== Zymomonas mobilis ZMO1105, histidine kinase ==

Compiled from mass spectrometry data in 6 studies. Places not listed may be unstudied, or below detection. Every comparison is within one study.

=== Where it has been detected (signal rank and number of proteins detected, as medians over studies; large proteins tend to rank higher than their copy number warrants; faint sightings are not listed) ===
- cultured cells | #810 of 1500 (6 studies, 680 to 1000)

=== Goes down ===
- aerobic vs anaerobic growth, rich medium, growth phase — Zymomonas mobilis ZM4 cells grown in rich medium with glucose — 1.6-fold (n=3)
- aerobic vs anaerobic growth, rich medium, stationary phase — Zymomonas mobilis ZM4 cells grown in rich medium with glucose — 1.6-fold (n=3)
- 50% hydrolysate vs minimal medium — Zymomonas mobilis ZM4 cultures grown anaerobically — 1.7-fold (n=3)
- 100% hydrolysate vs minimal medium — Zymomonas mobilis ZM4 cultures grown anaerobically — 2.4-fold (n=3)
- 0.15 M isobutanol vs untreated minimal medium — Zymomonas mobilis ZM4 cultures grown anaerobically — 3.2-fold (n=4)